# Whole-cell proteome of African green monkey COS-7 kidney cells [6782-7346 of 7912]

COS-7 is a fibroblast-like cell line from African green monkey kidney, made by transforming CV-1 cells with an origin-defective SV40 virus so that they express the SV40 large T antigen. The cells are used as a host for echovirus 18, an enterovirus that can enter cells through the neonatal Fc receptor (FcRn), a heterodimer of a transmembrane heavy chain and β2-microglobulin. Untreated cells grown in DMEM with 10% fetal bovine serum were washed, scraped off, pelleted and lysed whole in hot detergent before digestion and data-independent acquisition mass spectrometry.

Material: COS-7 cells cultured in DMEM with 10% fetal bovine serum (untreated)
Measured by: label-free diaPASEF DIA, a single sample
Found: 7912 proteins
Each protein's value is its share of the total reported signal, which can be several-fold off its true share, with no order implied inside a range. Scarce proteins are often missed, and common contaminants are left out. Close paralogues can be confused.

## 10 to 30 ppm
gene,protein_name
A0A0D9QW37,Archaemetzincin-2
A0A0D9QWB0,Broad substrate specificity ATP-binding cassette transporter ABCG2
A0A0D9QXT3,Fibronectin type-III domain-containing protein
A0A0D9QY68,Zinc finger protein 729
A0A0D9R2X9,"ArfGAP with GTPase domain, ankyrin repeat and PH domain 3"
A0A0D9RMN9,NADP-dependent oxidoreductase domain-containing protein
A0A0D9RNU9,non-specific serine/threonine protein kinase
A0A0D9RSN7,Putative WW-binding domain-containing protein
A0A0D9RTZ4,GBD/FH3 domain-containing protein
A0A0D9S0L9,Rho-GAP domain-containing protein
A0A0D9S5H0,Uncharacterized protein
A0A0D9S5J4,CBF1-interacting co-repressor CIR N-terminal domain-containing protein
A0A0D9S691,C2H2-type domain-containing protein
ABHD6,Monoacylglycerol lipase ABHD6
ACSS1,acetate--CoA ligase
ADAMTS1,A disintegrin and metalloproteinase with thrombospondin motifs 1
ADGRF5,Adhesion G protein-coupled receptor F5
AFAP1L2,Actin filament-associated protein 1-like 2
AFTPH,Aftiphilin
ALDH1L2,formyltetrahydrofolate dehydrogenase
ALMS1,ALMS1 centrosome and basal body associated protein
ANKRD39,Ankyrin repeat domain 39
APOBEC3C,DNA dC->dU-editing enzyme APOBEC-3G
APTX,Aprataxin
ARHGAP23,Rho GTPase activating protein 23
ARHGAP6,Rho GTPase activating protein 6
ARL4C,ADP ribosylation factor like GTPase 4C
ARPIN,Arpin
ATP1A3,Sodium/potassium-transporting ATPase subunit alpha
BACH1,BTB domain and CNC homolog 1
BANP,Protein BANP
BRAF,non-specific serine/threonine protein kinase
BRAP,BRCA1-associated protein
BTBD9,BTB domain containing 9
C2CD2L,C2CD2 like
CARD6,Caspase recruitment domain family member 6
CCDC77,Coiled-coil domain containing 77
CCDC85C,Coiled-coil domain containing 85C
CCM2,CCM2 scaffold protein
CDC42EP4,CDC42 effector protein 4
CDK10,Cyclin dependent kinase 10
CDK14,Cyclin-dependent kinase 14
CELF2,CUGBP Elav-like family member 2
CELSR1,Cadherin EGF LAG seven-pass G-type receptor 1
CEP131,Centrosomal protein 131
CEP350,Centrosomal protein 350
CEP97,Centrosomal protein 97
CFD,Complement factor D
CHD6,DNA helicase
CLEC16A,C-type lectin domain containing 16A
CLOCK,Circadian locomoter output cycles protein kaput
COA4,Cytochrome c oxidase assembly factor 4 homolog
COL12A1,Collagen alpha-1(XII) chain
COL5A2,Collagen type V alpha 2 chain
CYP2U1,Cytochrome P450
DEF8,Differentially expressed in FDCP 8 homolog
DENND5A,DENN domain containing 5A
DGKE,Diacylglycerol kinase
DGUOK,Deoxyguanosine kinase
DNMT3B,DNA (cytosine-5)-methyltransferase 3B
DOLK,dolichol kinase
DPP7,Dipeptidyl peptidase 2
DZIP3,E3 ubiquitin-protein ligase DZIP3
EGR1,Early growth response protein
ENPP1,Alkaline phosphodiesterase I
EPC1,Enhancer of polycomb homolog
ERRFI1,ERBB receptor feedback inhibitor 1
ETV6,Transcription factor ETV6
FAM117B,Family with sequence similarity 117 member B
FAM135A,Family with sequence similarity 135 member A
FAM234B,Family with sequence similarity 234 member B
FANCA,FA complementation group A
FAP,Fibroblast activation protein alpha
FGFRL1,Fibroblast growth factor receptor-like 1
FMC1,Protein FMC1 homolog
FOXM1,Forkhead box protein M1
FRA10AC1,FRA10A associated CGG repeat 1
GANC,"Glucosidase alpha, neutral C"
GATAD1,GATA zinc finger domain-containing protein 1
GDPGP1,GDP-D-glucose phosphorylase 1
GIGYF1,GRB10 interacting GYF protein 1
GMNN,Geminin DNA replication inhibitor
GNPTAB,N-acetylglucosamine-1-phosphotransferase subunits alpha/beta
GPBP1,Vasculin
GPSM2,G protein signaling modulator 2
GRB7,Growth factor receptor bound protein 7
GREB1L,GREB1 like retinoic acid receptor coactivator
GRK5,G protein-coupled receptor kinase
HMGXB3,HMG-box containing 3
HOXD11,Homeobox D11
HSCB,Iron-sulfur cluster co-chaperone protein HscB
IFT56,Intraflagellar transport protein 56
IFT70A,Tetratricopeptide repeat protein 30
IGDCC4,Immunoglobulin superfamily DCC subclass member 4
ING3,Inhibitor of growth protein
INO80B,INO80 complex subunit B
INO80E,INO80 complex subunit E
INPP5A,inositol-polyphosphate 5-phosphatase
ITPR1,"Inositol 1,4,5-trisphosphate receptor"
JMJD1C,Jumonji domain containing 1C
KHNYN,KH and NYN domain containing
KIAA1191,Putative monooxygenase p33MONOX
KIF18A,Kinesin-like protein
LAPTM4B,Lysosomal-associated transmembrane protein 4B
LFNG,O-fucosylpeptide 3-beta-N-acetylglucosaminyltransferase
LIMD1,LIM domain-containing protein 1
LIPA,Lipase
LOX,Lysyl oxidase homolog
LRRC14,Leucine-rich repeat-containing protein 14
LRRC4B,Leucine rich repeat containing 4B
LRRC8D,Volume-regulated anion channel subunit LRRC8D
MAPKAPK5,MAP kinase-activated protein kinase 5
MBTPS1,Membrane-bound transcription factor site-1 protease
MCRIP2,MAPK regulated corepressor interacting protein 2
MCRS1,Microspherule protein 1
MEAK7,MTOR-associated protein MEAK7
MED11,Mediator of RNA polymerase II transcription subunit 11
MED22,Mediator of RNA polymerase II transcription subunit 22
MEF2A,Myocyte enhancer factor 2A
MGAT4B,"Alpha-1,3-mannosyl-glycoprotein 4-beta-N-acetylglucosaminyltransferase B"
MIGA1,Mitoguardin 1
MOCOS,Molybdenum cofactor sulfurase
MON1B,Vacuolar fusion protein MON1 homolog
MPP7,MAGUK p55 subfamily member 7
MRS2,Magnesium transporter
MTHFR,Methylenetetrahydrofolate reductase
MTMR3,"phosphatidylinositol-3,5-bisphosphate 3-phosphatase"
MX1,MX dynamin like GTPase 1
NCOA2,Nuclear receptor coactivator
NCOA7,Nuclear receptor coactivator 7
NFAT5,Nuclear factor of activated T-cells 5
NFKBIL1,NF-kappa-B inhibitor-like protein 1
NPAT,"Nuclear protein, coactivator of histone transcription"
NPEPL1,Probable aminopeptidase NPEPL1
NPRL3,GATOR complex protein NPRL3
NRP1,Neuropilin
NSD1,"Histone-lysine N-methyltransferase, H3 lysine-36 specific"
NUDT18,8-oxo-dGDP phosphatase NUDT18
NUDT22,Nudix hydrolase 22
OTUB2,ubiquitinyl hydrolase 1
OVCA2,Esterase OVCA2
PAM,Peptidylglycine alpha-amidating monooxygenase
PBX1,Pre-B-cell leukemia transcription factor 1
PCIF1,mRNA (2'-O-methyladenosine-N(6)-)-methyltransferase
PCNX3,Pecanex-like protein
PCSK5,Proprotein convertase subtilisin/kexin type 5
PDK2,Protein-serine/threonine kinase
PDLIM3,PDZ and LIM domain protein 3
PELI1,E3 ubiquitin-protein ligase pellino homolog
PIK3CD,"Phosphatidylinositol 4,5-bisphosphate 3-kinase catalytic subunit delta isoform"
PIP4K2B,1-phosphatidylinositol-5-phosphate 4-kinase
PLAUR,Urokinase plasminogen activator surface receptor
PLEKHA8,Pleckstrin homology domain-containing family A member 8
PLK2,Serine/threonine-protein kinase PLK
PLXND1,Plexin-D1
POC5,Centrosomal protein POC5
PPARG,Peroxisome proliferator-activated receptor gamma
PPM1D,"Protein phosphatase, Mg2+/Mn2+ dependent 1D"
PPP1R13B,Protein phosphatase 1 regulatory subunit 13B
PRDM10,PR domain zinc finger protein 10
PRR5L,Proline rich 5 like
PTEN,"Phosphatidylinositol 3,4,5-trisphosphate 3-phosphatase and dual-specificity protein phosphatase PTEN"
PYROXD1,Pyridine nucleotide-disulfide oxidoreductase domain-containing protein 1
RALGPS2,Ral GEF with PH domain and SH3 binding motif 2
RBM47,RNA-binding protein 47
RCCD1,RCC1 domain-containing protein 1
RDH10,Retinol dehydrogenase 10
RECQL5,ATP-dependent DNA helicase
REL,"REL proto-oncogene, NF-kB subunit"
RELL1,RELT like 1
RETREG1,Reticulophagy regulator 1
RGL3,Ral guanine nucleotide dissociation stimulator like 3
RGS12,Regulator of G-protein signaling 12
RIGI,Antiviral innate immune response receptor RIG-I
RINT1,RAD50-interacting protein 1
RMND5B,RING-type E3 ubiquitin transferase
RNF121,Ring finger protein 121
RNF13,E3 ubiquitin-protein ligase RNF13
RNF138,E3 ubiquitin-protein ligase RNF138
ROR1,Receptor tyrosine kinase like orphan receptor 1
ROR2,Receptor tyrosine kinase like orphan receptor 2
RPP14,Ribonuclease P/MRP subunit p14
RTEL1,Regulator of telomere elongation helicase 1
SCAMP4,Secretory carrier-associated membrane protein
SCNM1,Sodium channel modifier 1
SEL1L3,Protein sel-1 homolog 3
SLC23A2,Solute carrier family 23 member 2
SLC25A51,Solute carrier family 25 member 51
SLC30A5,Zinc transporter
SLC66A1,Lysosomal amino acid transporter 1 homolog
SORT1,Sortilin
SPATA2L,Spermatogenesis associated 2 like
SREBF2,Sterol regulatory element-binding protein 2
STK16,Serine/threonine-protein kinase 16
STON2,Stonin-2
STYX,Serine/threonine/tyrosine-interacting protein
SYT7,Synaptotagmin-7
TACC2,Transforming acidic coiled-coil containing protein 2
TAF8,Transcription initiation factor TFIID subunit 8
TBC1D12,TBC1 domain family member 12
TBC1D8B,TBC1 domain family member 8B
TBK1,Serine/threonine-protein kinase TBK1
TCEAL1,Transcription elongation factor A like 1
TFPT,TCF3 fusion partner
THAP4,Peroxynitrite isomerase THAP4
TICRR,TOPBP1 interacting checkpoint and replication regulator
TMEM237,Transmembrane protein 237
TMOD1,Tropomodulin 1
TNFRSF21,Tumor necrosis factor receptor superfamily member 21
TOMM7,Mitochondrial import receptor subunit TOM7 homolog
TOR4A,Torsin-4A
TRAF6,TNF receptor-associated factor
TRAF7,E3 ubiquitin-protein ligase TRAF7
TRAPPC6A,Trafficking protein particle complex subunit 6A
TRDMT1,tRNA (cytosine(38)-C(5))-methyltransferase
TRMT2B,tRNA (uracil(54)-C(5))-methyltransferase
TSR3,18S rRNA aminocarboxypropyltransferase
TTC7B,Tetratricopeptide repeat protein 7B
TYSND1,Peroxisomal leader peptide-processing protease
UBA7,Ubiquitin-like modifier-activating enzyme 7
UBN1,Ubinuclein 1
UHMK1,Serine/threonine-protein kinase Kist
UIMC1,BRCA1-A complex subunit RAP80
UNC119,Protein unc-119 homolog A
WDR19,WD repeat-containing protein 19
WDR25,WD repeat domain 25
WRAP73,WD repeat-containing protein WRAP73
WSB2,WD repeat and SOCS box-containing protein 2
WWP1,HECT-type E3 ubiquitin transferase
XYLT2,Xylosyltransferase 2
ZBED4,Zinc finger BED-type containing 4
ZEB1,Zinc finger E-box-binding homeobox 1
ZEB2,Zinc finger E-box-binding homeobox 2
ZFYVE9,Zinc finger FYVE domain-containing protein
ZHX1,Zinc fingers and homeoboxes protein 1
ZNF143,Zinc finger protein 143
ZNF16,Zinc finger protein 16
ZNF280D,Zinc finger protein 280D
ZNF608,Zinc finger protein 608
ZNF845,Zinc finger protein 845
ZSCAN5A,Zinc finger and SCAN domain containing 5A
ZSWIM6,Zinc finger SWIM-type containing 6

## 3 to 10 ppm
symbol,description
A0A0D9QVN2,Transducer of regulated CREB activity C-terminal domain-containing protein
A0A0D9R092,Septin
A0A0D9R0V8,BCAS3 microtubule associated cell migration factor
A0A0D9R893,E3 ubiquitin-protein ligase RNF4
A0A0D9R9I4,Zinc finger protein 682
A0A0D9RBZ1,L antigen family member 3
A0A0D9RDU1,Alsin Rho guanine nucleotide exchange factor ALS2
A0A0D9RHD8,PID domain-containing protein
A0A0D9RM06,Protein fem-1 homolog B
A0A0D9RM15,protein-tyrosine-phosphatase
A0A0D9RP48,Reticulon 1
A0A0D9RR70,DNA2/NAM7 helicase helicase domain-containing protein
A0A0D9RUB8,Sulfatase-modifying factor enzyme-like domain-containing protein
A0A0D9RY20,DNA excision repair protein ERCC-5
A0A0D9RZV6,non-specific serine/threonine protein kinase
A0A0D9S7T6,Claspin
ABHD13,Protein ABHD13
ABHD5,1-acylglycerol-3-phosphate O-acyltransferase ABHD5
ABRAXAS1,BRCA1-A complex subunit Abraxas 1
ACSL6,Long-chain-fatty-acid--CoA ligase
ADGRE5,Adhesion G protein-coupled receptor E5
AGTPBP1,Cytosolic carboxypeptidase 1
ANAPC13,Anaphase-promoting complex subunit 13
ANGEL1,Protein angel homolog 1
ANKRD40,Ankyrin repeat domain 40
ANKRD54,Ankyrin repeat domain-containing protein 54
AP4B1,AP complex subunit beta
ARHGAP26,Rho GTPase-activating protein 26
ARHGAP39,Rho GTPase-activating protein 39
ARHGEF11,Rho guanine nucleotide exchange factor 11
ARL10,ADP ribosylation factor like GTPase 10
ASXL1,ASXL transcriptional regulator 1
ATF6B,Activating transcription factor 6 beta
ATF7,Cyclic AMP-dependent transcription factor ATF-7
ATXN1L,Ataxin 1 like
B3GNT2,Hexosyltransferase
B9D1,B9 domain-containing protein 1
BCL2L2,Bcl-2-like protein 2
BCL9,B-cell CLL/lymphoma 9 protein
BHLHE40,Basic helix-loop-helix family member e40
BICRA,BRD4 interacting chromatin remodeling complex associated protein
BRCA2,BRCA2 DNA repair associated
BTBD10,BTB domain containing 10
BTD,Biotinidase
C1orf174,Chromosome 1 open reading frame 174
C2CD2,C2 calcium dependent domain containing 2
C3orf38,Chromosome 3 open reading frame 38
C9orf85,Chromosome 9 open reading frame 85
CA13,Carbonic anhydrase
CABLES1,Cdk5 and Abl enzyme substrate 1
CARD10,Caspase recruitment domain-containing protein 10
CCDC61,Centrosomal protein CCDC61
CCDC88C,Coiled-coil domain containing 88C
CCHCR1,Coiled-coil alpha-helical rod protein 1
CDC25C,M-phase inducer phosphatase
CDC42SE1,CDC42 small effector protein 1
CDC7,Cell division cycle 7-related protein kinase
CENPK,Centromere protein K
CEP120,Centrosomal protein of 120 kDa
CEP135,Centrosomal protein 135
CHCHD5,Coiled-coil-helix-coiled-coil-helix domain containing 5
CHDH,Choline dehydrogenase
CLK2,dual-specificity kinase
CNOT6,poly(A)-specific ribonuclease
CNTNAP1,Contactin associated protein 1
COL6A3,Collagen alpha-3(VI) chain
COMP,Cartilage oligomeric matrix protein
CPEB2,Cytoplasmic polyadenylation element binding protein 2
CPNE4,Copine 4
CPNE7,Copine 7
CROT,Peroxisomal carnitine O-octanoyltransferase
CSF1,Macrophage colony-stimulating factor 1
CSNK1G2,non-specific serine/threonine protein kinase
CTDSP2,protein-serine/threonine phosphatase
CTSH,Pro-cathepsin H
CTTNBP2,Cortactin-binding protein 2
DCAF16,DDB1 and CUL4 associated factor 16
DCP1B,5'-(N(7)-methylguanosine 5'-triphospho)-[mRNA] hydrolase
DDR2,Discoidin domain-containing receptor 2
DGAT1,O-acyltransferase
DGKQ,Diacylglycerol kinase
DHDDS,Alkyl transferase
DIP2C,Disco interacting protein 2 homolog C
DNAJB14,DnaJ homolog subfamily B member 14
DOCK8,Dedicator of cytokinesis 8
DOT1L,"Histone-lysine N-methyltransferase, H3 lysine-79 specific"
DPH6,Diphthine--ammonia ligase
DTX2,E3 ubiquitin-protein ligase
DUSP5,Dual specificity protein phosphatase
DVL1,Dishevelled segment polarity protein 1
DYRK2,Dual specificity tyrosine-phosphorylation-regulated kinase 2
EDEM2,"alpha-1,2-Mannosidase"
EEPD1,Endonuclease/exonuclease/phosphatase family domain-containing protein 1
EIF2AK3,Eukaryotic translation initiation factor 2-alpha kinase 3
ELK3,ETS transcription factor ELK3
EME1,Crossover junction endonuclease EME1
ENPP5,Ectonucleotide pyrophosphatase/phosphodiesterase family member 5
ERCC1,DNA excision repair protein ERCC-1
ERICH1,Glutamate rich 1
ERN1,Serine/threonine-protein kinase/endoribonuclease IRE1
ERO1B,Endoplasmic reticulum oxidoreductase 1 beta
EXTL3,Exostosin-like 3
FAM118A,Family with sequence similarity 118 member A
FAM118B,Protein FAM118B
FANCB,FA complementation group B
FANCG,FA complementation group G
FASTKD1,FAST kinase domains 1
FBXO42,F-box protein 42
FBXO5,F-box protein 5
FCHSD1,F-BAR and double SH3 domains protein 1
FDX2,"Ferredoxin-2, mitochondrial"
FGD1,"FYVE, RhoGEF and PH domain-containing protein 1"
FGFR1OP2,FGFR1 oncogene partner 2
FILIP1L,Filamin A interacting protein 1 like
FN3KRP,protein-ribulosamine 3-kinase
FOXO3,Forkhead box O3
FOXP4,Forkhead box P4
FZR1,Fizzy-related protein homolog
GALNT10,Polypeptide N-acetylgalactosaminyltransferase
GALNT11,Polypeptide N-acetylgalactosaminyltransferase
GAS2L3,Growth arrest specific 2 like 3
GEM,GTP-binding protein
GEMIN7,Gem-associated protein 7
GGACT,Gamma-glutamylaminecyclotransferase
GGNBP2,Gametogenetin-binding protein 2
GLI3,GLI family zinc finger 3
GPN2,GPN-loop GTPase 2
GRAMD4,GRAM domain-containing protein 4
GTF3C6,General transcription factor 3C polypeptide 6
HDAC4,Histone deacetylase
HELB,DNA helicase B
HOOK2,Hook microtubule tethering protein 2
HOXA4,Homeobox A4
HPDL,4-hydroxyphenylpyruvate dioxygenase
HS6ST1,Heparan-sulfate 6-O-sulfotransferase
HSD11B2,11-beta-hydroxysteroid dehydrogenase type 2
IFFO2,Intermediate filament family orphan 2
IFIH1,Interferon-induced helicase C domain-containing protein 1
IFT20,Intraflagellar transport 20
IFT25,Intraflagellar transport protein 25 homolog
INPP4A,Inositol polyphosphate-4-phosphatase type I A
INPP5E,Phosphatidylinositol polyphosphate 5-phosphatase type IV
ITGB1BP1,Integrin beta-1-binding protein 1
ITPKC,Kinase
JAG1,Delta-like protein
JMJD4,2-oxoglutarate and iron-dependent oxygenase JMJD4
KATNIP,Katanin interacting protein
KBTBD11,Kelch repeat and BTB domain containing 11
KIAA0319L,KIAA0319 like
KIF18B,Kinesin-like protein
KLHDC2,Kelch domain containing 2
KLHDC3,Kelch domain-containing protein 3
KLHL22,Kelch-like protein 22
KMT5B,[histone H4]-N-methyl-L-lysine20 N-methyltransferase KMT5B
LAMA3,Laminin subunit alpha-3
LIFR,Leukemia inhibitory factor receptor
LIMK1,LIM domain kinase 1
LIMK2,LIM domain kinase 2
LIN52,Protein lin-52 homolog
LPIN2,phosphatidate phosphatase
LPIN3,Lipin 3
LRATD2,LRAT domain containing 2
MAP3K1,Mitogen-activated protein kinase kinase kinase 1
MCEE,"Methylmalonyl-CoA epimerase, mitochondrial"
METTL4,"Methyltransferase 4, N6-adenosine"
MFSD5,Molybdate-anion transporter
MFSD8,Major facilitator superfamily domain containing 8
MIB2,E3 ubiquitin-protein ligase MIB2
MIF4GD,MIF4G domain-containing protein
MMS22L,Protein MMS22-like
MROH1,Maestro heat like repeat family member 1
MTM1,Myotubularin
MTRF1L,"Peptide chain release factor 1-like, mitochondrial"
MYORG,Myogenesis-regulating glycosidase
NADH1,NADH-ubiquinone oxidoreductase chain 1
NBEAL2,Neurobeachin-like protein 2
NDEL1,Nuclear distribution protein nudE-like 1
NDUFC1,"NADH dehydrogenase [ubiquinone] 1 subunit C1, mitochondrial"
NEPRO,Nucleolus and neural progenitor protein
NFKBIA,NF-kappa-B inhibitor alpha
NGEF,Ephexin-1
NMRK1,Nicotinamide riboside kinase 1
NOL4L,Nucleolar protein 4 like
NTHL1,Endonuclease III-like protein 1
NUAK2,non-specific serine/threonine protein kinase
NUFIP1,Nuclear FMR1 interacting protein 1
OSMR,Oncostatin-M-specific receptor subunit beta
OSTM1,Osteoclastogenesis associated transmembrane protein 1
OTUD3,OTU domain-containing protein 3
PABIR1,PP2A Aalpha (PPP2R1A) and B55A (PPP2R2A) interacting phosphatase regulator 1
PACC1,Proton-activated chloride channel
PAFAH2,Platelet-activating factor acetylhydrolase
PAN2,PAN2-PAN3 deadenylation complex catalytic subunit PAN2
PAN3,PAN2-PAN3 deadenylation complex subunit PAN3
PARP9,Poly(ADP-ribose) polymerase family member 9
PATJ,InaD-like protein
PEAR1,Platelet endothelial aggregation receptor 1
PEX26,Peroxisomal biogenesis factor 26
PHC1,Polyhomeotic homolog 1
PHETA1,Sesquipedalian
PHOSPHO2,"Phosphatase, orphan 2"
PHYHIPL,Phytanoyl-CoA 2-hydroxylase interacting protein like
PI4K2B,Phosphatidylinositol 4-kinase type 2
PIAS3,Protein inhibitor of activated STAT 3
PIK3AP1,Phosphoinositide 3-kinase adapter protein 1
PIK3CA,"Phosphatidylinositol 4,5-bisphosphate 3-kinase catalytic subunit alpha isoform"
PLEKHA4,Pleckstrin homology domain containing A4
PLEKHH3,Pleckstrin homology domain-containing family H member 3
PLEKHN1,Pleckstrin homology domain containing N1
PLEKHO1,Pleckstrin homology domain-containing family O member 1
PLPP1,Phospholipid phosphatase 1
PLXNB1,Plexin-B1
PMM1,Phosphomannomutase
PNPLA7,lysophospholipase
POC1A,POC1 centriolar protein homolog A
POLR1H,DNA-directed RNA polymerase subunit
PPM1H,"Protein phosphatase, Mg2+/Mn2+ dependent 1H"
PRKAB2,Protein kinase AMP-activated non-catalytic subunit beta 2
PRMT9,Protein arginine N-methyltransferase 9
PRPF40B,Pre-mRNA-processing factor 40 homolog B
PTOV1,Prostate tumor-overexpressed gene 1 protein
PUSL1,tRNA pseudouridine synthase
PXYLP1,2-phosphoxylose phosphatase 1
RADX,"RPA1 related single stranded DNA binding protein, X-linked"
RAP1GAP2,RAP1 GTPase activating protein 2
RCBTB1,RCC1 and BTB domain-containing protein 1
RELB,Transcription factor RelB
RHBDF1,Inactive rhomboid protein
RILP,Rab-interacting lysosomal protein
RLIG1,RNA ligase 1
RMDN2,Regulator of microtubule dynamics protein 2
RNASEL,2-5A-dependent ribonuclease
RNF7,RING-box protein 2
RTN4R,Reticulon 4 receptor
RUSC2,AP-4 complex accessory subunit RUSC2
S100A3,Protein S100-A3
SARAF,Store-operated calcium entry-associated regulatory factor
SCRN2,Secernin-2
SCYL3,Protein-associating with the carboxyl-terminal domain of ezrin
SENP5,SUMO specific peptidase 5
SERAC1,Protein SERAC1
SERPINF1,Serpin family F member 1
SH3BGRL2,SH3 domain-binding glutamic acid-rich-like protein
SHB,SH2 domain containing adaptor protein B
SHROOM1,Shroom family member 1
SHROOM3,Shroom family member 3
SIK3,Serine/threonine-protein kinase SIK3
SIRT4,"NAD-dependent protein lipoamidase sirtuin-4, mitochondrial"
SLC1A3,Amino acid transporter
SLC25A44,Solute carrier family 25 member 44
SLC26A6,Solute carrier family 26 member 6
SLC35C2,Solute carrier family 35 member C2
SMURF2,HECT-type E3 ubiquitin transferase
SNX16,Sorting nexin-16
SNX19,Sorting nexin-19
SORBS1,Sorbin and SH3 domain containing 1
SP140L,SP140 nuclear body protein like
SPICE1,Spindle and centriole-associated protein 1
SREBF1,Sterol regulatory element-binding protein 1
ST3GAL1,"CMP-N-acetylneuraminate-beta-galactosamide-alpha-2,3-sialyltransferase 1"
STRADA,STE20-related kinase adapter protein alpha
SUPT7L,STAGA complex 65 subunit gamma
SYT3,Synaptotagmin 3
TAF10,Transcription initiation factor TFIID subunit 10
TANC2,"Tetratricopeptide repeat, ankyrin repeat and coiled-coil containing 2"
TCTN2,Tectonic family member 2
TEDC1,Tubulin epsilon and delta complex 1
TFAP4,Transcription factor AP-4
TGFBRAP1,Transforming growth factor beta receptor associated protein 1
TIMM10B,Mitochondrial import inner membrane translocase subunit
TMEM161A,Transmembrane protein 161A
TMEM186,Transmembrane protein 186
TNK1,Non-receptor tyrosine-protein kinase TNK1
TNK2,Activated CDC42 kinase 1
TNRC18,Trinucleotide repeat-containing gene 18 protein
TNRC6C,Trinucleotide repeat-containing gene 6C protein
TPPP,Tubulin polymerization promoting protein
TRIM5,Tripartite motif-containing protein 5
TTC12,Tetratricopeptide repeat protein 12
TTC21B,Tetratricopeptide repeat protein 21B
TTC8,Tetratricopeptide repeat protein 8
TTLL4,Tubulin tyrosine ligase like 4
TUBGCP5,Gamma-tubulin complex component
TXNDC11,Thioredoxin domain containing 11
TXNIP,Thioredoxin-interacting protein
UBE3B,Ubiquitin-protein ligase E3B
UROS,Uroporphyrinogen-III synthase
USP20,Ubiquitin carboxyl-terminal hydrolase
USP25,Ubiquitin carboxyl-terminal hydrolase 25
USP9Y,ubiquitinyl hydrolase 1
WASF3,Wiskott-Aldrich syndrome protein family member
WDR24,GATOR2 complex protein WDR24
WEE1,Wee1-like protein kinase
XPA,"XPA, DNA damage recognition and repair factor"
YAE1,YAE1 maturation factor of ABCE1
YDJC,Carbohydrate deacetylase
ZBTB4,Zinc finger and BTB domain-containing protein 4
ZBTB40,Zinc finger and BTB domain containing 40
ZC3H8,Zinc finger CCCH-type containing 8
ZCRB1,Zinc finger CCHC-type and RNA-binding motif-containing protein 1
ZER1,Protein zer-1 homolog
ZFPM1,Zinc finger protein ZFPM1
ZFYVE27,Protrudin
ZKSCAN5,Zinc finger protein with KRAB and SCAN domains 5
ZMIZ2,Zinc finger MIZ-type containing 2
ZMYND10,Zinc finger MYND domain-containing protein 10
ZNF131,Zinc finger protein 131
ZNF148,Zinc finger protein 148
ZNF280B,Zinc finger protein 280B
ZNF317,Zinc finger protein 317
ZNF407,Zinc finger protein 407
ZNF414,Zinc finger protein 414
ZNF483,PR domain zinc finger protein 1
ZNF516,Zinc finger protein 516
ZNF518B,Zinc finger protein 518B
ZNF532,Zinc finger protein 532
ZNF561,Zinc finger protein 561
ZNF567,Zinc finger protein 567
ZNF616,Zinc finger protein 616
ZNF740,Zinc finger protein 740
ZNF791,Zinc finger protein 791
ZNF823,Zinc finger protein 823
ZNHIT1,Zinc finger HIT-type containing 1